Homo sapiens MEX3B (RNA-binding protein MEX3B)

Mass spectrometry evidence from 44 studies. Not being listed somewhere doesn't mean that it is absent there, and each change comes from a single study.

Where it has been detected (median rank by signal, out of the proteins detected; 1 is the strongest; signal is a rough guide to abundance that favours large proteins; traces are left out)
* KBM-7 cells  #2600 of 7500 (1 study)
* DKFZ-BT40 cells  #2600 of 5600 (1 study)
* DKFZ-BT66 cells  #2700 of 5700 (1 study)
* induced pluripotent stem cells  #3200 of 7800 (4 studies, 2900 to 5100)
* neural progenitor cells  #3000 of 6500 (2 studies, 2100 to 4000)
* 2-cell embryo  #3000 of 6100 (1 study)
* U2OS cells  #3600 of 8100 (2 studies, 3000 to 4200)
* blastocyst  #3100 of 5800 (1 study)
* lymphoma cell lines  #3900 of 9100 (1 study)
* induced neurons  #3900 of 8700 (2 studies, 2200 to 5500)
* MAST109 cells  #3900 of 8700 (1 study)
* Mast97 cells  #4200 of 8700 (1 study)
* A2780 cells  #4000 of 7300 (1 study)
* HEK293T cells  #4100 of 7400 (3 studies, 3100 to 6300)
* SH-SY5Y cells  #4500 of 8700 (3 studies, 2900 to 6200)
* KCNR cells  #4900 of 8700 (1 study)
* iPSC-derived dopaminergic neurons  #5000 of 8800 (1 study)
* embryoid bodies  #4900 of 7200 (1 study)
* HEK293 cells  #5400 of 8100 (3 studies, 4800 to 6300)
* medulloblastoma  #5500 of 8200 (1 study)
* medulloblastoma tumor  #5600 of 8300 (1 study)
* D283 Med cells  #6200 of 9600 (1 study)
* HCT116 cells  #6300 of 9600 (2 studies, 5200 to 7300)
* Merkel cell carcinoma xenograft tumor (Homo sapiens with Mus musculus)  #6900 of 11000 (1 study)
* Huh7 cells  #7400 of 11000 (1 study)

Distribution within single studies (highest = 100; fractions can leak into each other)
* soft tissue cancer cell lines 100, bone cancer cell lines 92, pleura cancer cell lines 78, haematopoietic and lymphoid cancer cell lines 77, down to thyroid cancer cells 29
* COG-LL-332h cells 100, RCH-ACV cells 88, Jurkat cells 85, MOLT-4 cells 83, down to COG-LL-394h cells 16
* K562 cells 100, MOLM-16 cells 32, NOMO-1 cells 29

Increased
* embryoid bodies vs iPSCs [embryoid bodies differentiated from human hi12 iPSCs vs human hi12 induced pluripotent stem cells]: 1.9× (n=3)
* miR-34a vs negative control siRNA [human HEK293T cells]: 1.4× (n=5)
* abasic-modified miR-34a vs negative control siRNA [human HEK293T cells]: 1.4× (n=5)
* day 7 of neuronal induction vs undifferentiated iPSCs [human iPSC-derived cells carrying doxycycline-inducible NGN2, cultured feeder-free]: 1.6× (n=3)
* day 3 of neuronal differentiation vs undifferentiated iPSCs [human KOLF2.1J iPSCs differentiated into neurons in culture]: 2.2× (n=5)
* day 7 of neuronal differentiation vs undifferentiated iPSCs [human KOLF2.1J iPSCs differentiated into neurons in culture]: 1.7× (n=5)
* day 1 vs day 0 of doxycycline-induced NGN3 differentiation [human NGN3-inducible iPSC-derived neurons (NGN3m line) differentiated in culture]: 2.1× (n=3)
* day 3 vs day 0 of doxycycline-induced NGN3 differentiation [human NGN3-inducible iPSC-derived neurons (NGN3m line) differentiated in culture]: 1.9× (n=3)
* day 5 vs day 0 of doxycycline-induced NGN3 differentiation [human NGN3-inducible iPSC-derived neurons (NGN3m line) differentiated in culture]: 2.5× (n=3)
* differentiated vs undifferentiated, wild type [human SH-SY5Y neuroblastoma cells]: 4.3× (n=3)
* VZV infection (22 h) vs uninfected [human SK-N-BE2 neuroblastoma cells]: 1.7× (n=4)
* VZV infection (30 h) vs uninfected [human SK-N-BE2 neuroblastoma cells]: 1.6× (n=4)

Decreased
* covalent PIN1 inhibitor CL41 vs DMSO [cultured human cells]: 1.7× (n=2)
* hypoxia (1% O2, 1 week) vs normoxia (21% O2) [human HEK293 wild-type cells]: 1.8× (n=3)
* replicative senescent vs proliferative [NP-40-insoluble fraction of human IMR90 lung fibroblasts]: 2.2× (n=4)
* Inflachromene (5 days) vs untreated [proliferative early-passage human IMR90 lung fibroblasts]: 3× (n=3)
* DMAG-17 (3 days) vs untreated [proliferative early-passage human IMR90 lung fibroblasts]: 1.9× (n=3)
* replicative senescence vs proliferative cells [human IMR90 lung fibroblasts]: 1.9× (n=4)
* 10-fold excess cysteine vs complete medium (24 h) [human K562 cells]: 1.6× (n=4)
* ALKAL2 with lorlatinib vs ALKAL2 alone, 24 h [human NB1 neuroblastoma cells]: 1.4× (n=2)
* EZH2 inhibitor vs DMSO [human OCI-Ly18 diffuse large B cell lymphoma cells]: 1.9× (n=4)
* DOT1L inhibitor plus EZH2 inhibitor vs DMSO [human OCI-Ly18 diffuse large B cell lymphoma cells]: 1.9× (n=4)
* differentiation for 10 days vs undifferentiated, wild type [human SH-SY5Y neuroblastoma cells]: 1.6× (n=3)

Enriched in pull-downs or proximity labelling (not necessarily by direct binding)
* wild-type TTP-APEX2 pull-down vs GFP-APEX2 pull-down [streptavidin pull-downs of APEX2-labelled proteins from human HEK293 cells expressing APEX2-fused constructs]: 3.3× (n=3)
* G3BP1-APEX vs NES-APEX pull-down, both with DMSO and arsenate stress [streptavidin pull-downs of APEX-biotinylated proteins from tetracycline-induced human U2OS cells under sodium arsenate stress]: 2.4× (n=3)

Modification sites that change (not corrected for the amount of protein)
* K549 acetylation (Q6ZN04): MS-275 (3 µM, 24 h) vs untreated [human HAP1 cells]: 1.3× higher (n=3)
* S63 phosphorylation (Q6ZN04): 10% serum (10 min) vs untreated [human cardiac myocytes (HCM) in culture]: 4.9× lower (n=4)
* S63 phosphorylation (Q6ZN04): 10% serum (10 min) vs untreated [human MIA PaCa-2 cells]: 22× higher (n=4)
* T273 phosphorylation (Q6ZN04): 1 day vs 0 min of differentiation [human pluripotent stem cells differentiating into cerebral organoids]: 1.9× higher (n=4)
* T273 phosphorylation (Q6ZN04): 4 days vs 0 min of differentiation [human pluripotent stem cells differentiating into cerebral organoids]: 1.8× higher (n=4)
* T273 phosphorylation (Q6ZN04): 8 days vs 0 min of differentiation [human pluripotent stem cells differentiating into cerebral organoids]: 1.6× higher (n=4)